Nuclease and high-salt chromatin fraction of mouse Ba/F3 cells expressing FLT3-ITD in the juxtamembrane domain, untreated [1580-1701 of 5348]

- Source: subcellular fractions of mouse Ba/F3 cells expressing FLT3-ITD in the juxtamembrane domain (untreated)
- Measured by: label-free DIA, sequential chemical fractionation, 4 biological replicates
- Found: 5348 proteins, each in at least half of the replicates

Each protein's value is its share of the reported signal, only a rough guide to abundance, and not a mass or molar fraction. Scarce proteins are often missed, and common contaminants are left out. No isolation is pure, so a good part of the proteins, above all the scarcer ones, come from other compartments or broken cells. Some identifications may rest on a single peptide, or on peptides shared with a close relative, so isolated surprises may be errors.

| rank | gene | name | share (ppm) | seen in | known location |
| --- | --- | --- | --- | --- | --- |
| 1580 | Polr1b | DNA-directed RNA polymerase I subunit RPA2 | 55 | 4/4 | nucleus and nucleolus |
| 1581 | Chp1 | Calcineurin B homologous protein 1 | 55 | 4/4 | nucleus and cytoplasm |
| 1582 | Dnajc15 | DnaJ homolog subfamily C member 15 | 55 | 4/4 | mitochondrion |
| 1583 | Fam210a | Protein FAM210A | 54 | 4/4 | membrane and mitochondrion |
| 1584 | Uhrf2 | E3 ubiquitin-protein ligase UHRF2 | 54 | 4/4 | nucleus and chromosome |
| 1585 | Rpp38 | Ribonuclease P protein subunit p38 | 54 | 4/4 | nucleus and nucleolus |
| 1586 | Nol9 | Polynucleotide 5'-hydroxyl-kinase NOL9 | 54 | 4/4 | nucleus and nucleolus |
| 1587 | Dcakd | Dephospho-CoA kinase domain-containing protein | 54 | 4/4 |  |
| 1588 | Gfm1 | Elongation factor G, mitochondrial | 54 | 4/4 | mitochondrion |
| 1589 | Elac2 | Zinc phosphodiesterase ELAC protein 2 | 54 | 4/4 | mitochondrion and nucleus |
| 1590 | Acad11 | Acyl-CoA dehydrogenase family member 11 | 54 | 4/4 | peroxisome and mitochondrion |
| 1591 | Zmat2 | Zinc finger matrin-type protein 2 | 54 | 4/4 | nucleus |
| 1592 | Sfswap | Splicing factor, suppressor of white-apricot homolog | 54 | 4/4 | nucleus |
| 1593 | Nfatc1 | Nuclear factor of activated T-cells, cytoplasmic 1 | 54 | 4/4 | cytoplasm and nucleus |
| 1594 | Exosc5 | Exosome complex component RRP46 | 54 | 4/4 | nucleus and nucleolus |
| 1595 | Mrps17 | Small ribosomal subunit protein uS17m | 54 | 4/4 | mitochondrion |
| 1596 | Opa1 | Dynamin-like GTPase OPA1, mitochondrial | 54 | 4/4 | mitochondrion |
| 1597 | Ppil4 | Peptidyl-prolyl cis-trans isomerase-like 4 | 54 | 4/4 | nucleus |
| 1598 | Rbm12b2 | RNA-binding protein 12B-B | 54 | 4/4 |  |
| 1599 | Kif2c | Kinesin-like protein KIF2C | 54 | 4/4 | cytoplasm and cytoskeleton |
| 1600 | Mrpl40 | Large ribosomal subunit protein mL40 | 54 | 4/4 | mitochondrion |
| 1601 | Rhbdd1 | Rhomboid-related protein 4 | 54 | 4/4 | endoplasmic reticulum and mitochondrion |
| 1602 | Farsb | Phenylalanine--tRNA ligase beta subunit | 54 | 4/4 | cytoplasm |
| 1603 | Utp6 | U3 small nucleolar RNA-associated protein 6 homolog | 53 | 4/4 | nucleus and nucleolus |
| 1604 | Ccar2 | Cell cycle and apoptosis regulator protein 2 | 53 | 4/4 | nucleus and cytoplasm |
| 1605 | Mtx1 | Metaxin-1 | 53 | 4/4 | mitochondrion |
| 1606 | Lrpap1 | Alpha-2-macroglobulin receptor-associated protein | 53 | 4/4 | rough endoplasmic reticulum lumen and endoplasmic reticulum |
| 1607 | Twistnb |  | 53 | 4/4 |  |
| 1608 | Atp2a3 | Sarcoplasmic/endoplasmic reticulum calcium ATPase 3 | 53 | 4/4 | endoplasmic reticulum and sarcoplasmic reticulum membrane |
| 1609 | Med16 | Mediator of RNA polymerase II transcription subunit 16 | 53 | 4/4 | nucleus |
| 1610 | Mrpl21 | Large ribosomal subunit protein bL21m | 53 | 4/4 | mitochondrion |
| 1611 | Eci1 | Enoyl-CoA delta isomerase 1, mitochondrial | 53 | 4/4 | mitochondrion |
| 1612 | Acot13 | Acyl-coenzyme A thioesterase 13 | 53 | 4/4 | cytoplasm and cytosol |
| 1613 | Mbd1 | Methyl-CpG-binding domain protein 1 | 53 | 4/4 | nucleus and chromosome |
| 1614 | Trir | Telomerase RNA component interacting RNase | 53 | 4/4 |  |
| 1615 | Terf2 | Telomeric repeat-binding factor 2 | 53 | 4/4 | nucleus and chromosome |
| 1616 | Sep-07 |  | 53 | 4/4 |  |
| 1617 | Gtpbp1 | GTP-binding protein 1 | 53 | 4/4 | cytoplasm |
| 1618 | Rbm7 | RNA-binding protein 7 | 53 | 4/4 | nucleus and nucleoplasm |
| 1619 | Parl | Presenilin-associated rhomboid-like protein, mitochondrial | 53 | 4/4 | mitochondrion and nucleus |
| 1620 | Cox7a2l |  | 53 | 4/4 |  |
| 1621 | Sdhc | Succinate dehydrogenase cytochrome b560 subunit, mitochondrial | 53 | 4/4 | mitochondrion |
| 1622 | Nsmce3 | Non-structural maintenance of chromosomes element 3 homolog | 53 | 4/4 | cytoplasm and nucleus |
| 1623 | Hcfc2 | Host cell factor 2 | 53 | 4/4 | cytoplasm and nucleus |
| 1624 | Pabpn1 | Polyadenylate-binding protein 2 | 53 | 4/4 | cytoplasm and nucleus |
| 1625 | Poldip2 | Polymerase delta-interacting protein 2 | 53 | 4/4 | mitochondrion and nucleus |
| 1626 | Bhlhe40 | Class E basic helix-loop-helix protein 40 | 53 | 4/4 | cytoplasm and nucleus |
| 1627 | Sirt7 | NAD-dependent protein deacetylase sirtuin-7 | 52 | 4/4 | nucleus and nucleolus |
| 1628 | Alg8 | Dolichyl pyrophosphate Glc1Man9GlcNAc2 alpha-1,3-glucosyltransferase | 52 | 4/4 | endoplasmic reticulum |
| 1629 | Mrpl19 | Large ribosomal subunit protein bL19m | 52 | 4/4 | mitochondrion |
| 1630 | Chd8 | Chromodomain-helicase-DNA-binding protein 8 | 52 | 4/4 | nucleus |
| 1631 | Cenpf |  | 52 | 4/4 |  |
| 1632 | Med14 | Mediator of RNA polymerase II transcription subunit 14 | 52 | 4/4 | nucleus |
| 1633 | Zdhhc13 | Palmitoyltransferase ZDHHC13 | 52 | 4/4 | Golgi and cytoplasmic vesicle membrane |
| 1634 | Gnb2 | Guanine nucleotide-binding protein G(I)/G(S)/G(T) subunit beta-2 | 52 | 3/4 | cytoplasm and perinuclear region |
| 1635 | Rad23b | UV excision repair protein RAD23 homolog B | 52 | 4/4 | nucleus and cytoplasm |
| 1636 | Mrpl20 | Large ribosomal subunit protein bL20m | 52 | 4/4 | mitochondrion |
| 1637 | Men1 | Menin | 52 | 4/4 | nucleus |
| 1638 | Taf5 | Transcription initiation factor TFIID subunit 5 | 52 | 4/4 | nucleus |
| 1639 | Rbm26 | RNA-binding protein 26 | 52 | 4/4 |  |
| 1640 | Tsr1 | Pre-rRNA-processing protein TSR1 homolog | 52 | 4/4 | nucleus and nucleolus |
| 1641 | Nxt1 | NTF2-related export protein 1 | 52 | 4/4 | nucleus and cytoplasm |
| 1642 | Chd1l | Chromodomain-helicase-DNA-binding protein 1-like | 52 | 4/4 | nucleus and chromosome |
| 1643 | Mrpl9 | Large ribosomal subunit protein bL9m | 52 | 4/4 | mitochondrion |
| 1644 | Actr5 | Actin-related protein 5 | 52 | 4/4 | nucleus |
| 1645 | Arhgap31 | Rho GTPase-activating protein 31 | 52 | 3/4 | cell projection and lamellipodium |
| 1646 | Smim15 | Small integral membrane protein 15 | 52 | 4/4 | membrane |
| 1647 | Ints12 | Integrator complex subunit 12 | 52 | 4/4 | nucleus |
| 1648 | Fech | Ferrochelatase, mitochondrial | 51 | 4/4 | mitochondrion |
| 1649 | Nudt16l1 | Tudor-interacting repair regulator protein | 51 | 4/4 | nucleus |
| 1650 | Cyp11a1 | Cholesterol side-chain cleavage enzyme, mitochondrial | 51 | 4/4 | mitochondrion |
| 1651 | Rcl1 | RNA 3'-terminal phosphate cyclase-like protein | 51 | 4/4 | nucleus and nucleolus |
| 1652 | Cfl1 | Cofilin-1 | 51 | 4/4 | nucleus and cytoplasm |
| 1653 | Sec23b | Protein transport protein Sec23B | 51 | 4/4 | cytoplasmic vesicle and copii-coated vesicle membrane |
| 1654 | Ppm1d | Protein phosphatase 1D | 51 | 4/4 | nucleus and cytoplasm |
| 1655 | Vamp5 | Vesicle-associated membrane protein 5 | 51 | 3/4 | cell membrane and endomembrane system |
| 1656 | Ncapd3 | Condensin-2 complex subunit D3 | 51 | 4/4 | nucleus |
| 1657 | Baz2b | Bromodomain adjacent to zinc finger domain protein 2B | 51 | 4/4 | nucleus |
| 1658 | Anapc7 | Anaphase-promoting complex subunit 7 | 51 | 4/4 | cytoplasm and cytoskeleton |
| 1659 | Ncor1 | Nuclear receptor corepressor 1 | 51 | 4/4 | nucleus |
| 1660 | Hccs | Holocytochrome c-type synthase | 51 | 4/4 | mitochondrion and membrane |
| 1661 | 0610012G03Rik |  | 51 | 4/4 |  |
| 1662 | Alkbh5 | RNA demethylase ALKBH5 | 51 | 4/4 | nucleus |
| 1663 | Tmx4 | Thioredoxin-related transmembrane protein 4 | 51 | 4/4 | nucleus and endoplasmic reticulum |
| 1664 | Bnip1 | Vesicle transport protein SEC20 | 50 | 4/4 | endoplasmic reticulum and mitochondrion |
| 1665 | Mmut | Methylmalonyl-CoA mutase, mitochondrial | 50 | 4/4 | mitochondrion and cytoplasm |
| 1666 | Znf592 | Zinc finger protein 592 | 50 | 4/4 | nucleus |
| 1667 | Agpat1 | 1-acyl-sn-glycerol-3-phosphate acyltransferase alpha | 50 | 4/4 | endoplasmic reticulum |
| 1668 | Kmt2a | Histone-lysine N-methyltransferase 2A | 50 | 4/4 | nucleus |
| 1669 | Dync1li1 | Cytoplasmic dynein 1 light intermediate chain 1 | 50 | 4/4 | cytoplasm and chromosome |
| 1670 | Sepsecs | O-phosphoseryl-tRNA(Sec) selenium transferase | 50 | 4/4 | cytoplasm |
| 1671 | Elof1 | Transcription elongation factor 1 homolog | 50 | 4/4 | nucleus and chromosome |
| 1672 | Med24 | Mediator of RNA polymerase II transcription subunit 24 | 50 | 4/4 | nucleus |
| 1673 | Nsmce1 | Non-structural maintenance of chromosomes element 1 homolog | 50 | 4/4 | nucleus and chromosome |
| 1674 | Dhx36 | ATP-dependent DNA/RNA helicase DHX36 | 50 | 4/4 | nucleus and cytoplasm |
| 1675 | Nfatc2 | Nuclear factor of activated T-cells, cytoplasmic 2 | 50 | 4/4 | cytoplasm and nucleus |
| 1676 | Galnt7 | N-acetylgalactosaminyltransferase 7 | 50 | 4/4 | Golgi |
| 1677 | Timm44 | Mitochondrial import inner membrane translocase subunit TIM44 | 50 | 4/4 | mitochondrion |
| 1678 | Ints14 | Integrator complex subunit 14 | 50 | 4/4 | nucleus |
| 1679 | Fastkd2 | FAST kinase domain-containing protein 2, mitochondrial | 50 | 4/4 | mitochondrion |
| 1680 | Urb1 | Nucleolar pre-ribosomal-associated protein 1 | 50 | 4/4 | nucleus and nucleolus |
| 1681 | Mgrn1 | E3 ubiquitin-protein ligase MGRN1 | 50 | 3/4 | early endosome and cytoplasm |
| 1682 | Mphosph10 | U3 small nucleolar ribonucleoprotein protein MPP10 | 50 | 4/4 | nucleus and nucleolus |
| 1683 | Cand1 | Cullin-associated NEDD8-dissociated protein 1 | 50 | 4/4 | cytoplasm and nucleus |
| 1684 | Mrpl13 | Large ribosomal subunit protein uL13m | 50 | 4/4 | mitochondrion |
| 1685 | Xrcc6 | X-ray repair cross-complementing protein 6 | 50 | 4/4 | nucleus and chromosome |
| 1686 | Rbm27 | RNA-binding protein 27 | 50 | 4/4 | cytoplasm and nucleus |
| 1687 | Znf830 | Zinc finger protein 830 | 50 | 4/4 | nucleus and chromosome |
| 1688 | Clint1 | Clathrin interactor 1 | 49 | 4/4 | cytoplasm and perinuclear region |
| 1689 | Bud13 | BUD13 homolog | 49 | 4/4 | nucleus |
| 1690 | Rabl3 | Rab-like protein 3 | 49 | 4/4 |  |
| 1691 | Ppm1g | Protein phosphatase 1G | 49 | 4/4 | nucleus and membrane |
| 1692 | Ehmt1 | Histone-lysine N-methyltransferase EHMT1 | 49 | 4/4 | nucleus and chromosome |
| 1693 | Chd3 |  | 49 | 4/4 |  |
| 1694 | Wdr76 | WD repeat-containing protein 76 | 49 | 4/4 |  |
| 1695 | Prodh | Proline dehydrogenase 1, mitochondrial | 49 | 4/4 | mitochondrion |
| 1696 | Acta1 | Actin, alpha skeletal muscle | 49 | 4/4 | cytoplasm and cytoskeleton |
| 1697 | Creg1 | Protein CREG1 | 49 | 4/4 | secreted |
| 1698 | Exosc1 | Exosome complex component CSL4 | 49 | 4/4 | nucleus and nucleolus |
| 1699 | Tfb1m | Dimethyladenosine transferase 1, mitochondrial | 49 | 4/4 | mitochondrion |
| 1700 | Gpsm1 | G-protein-signaling modulator 1 | 49 | 2/4 | cytoplasm and cytosol |
| 1701 | Arrb2 | Beta-arrestin-2 | 49 | 4/4 | cytoplasm and nucleus |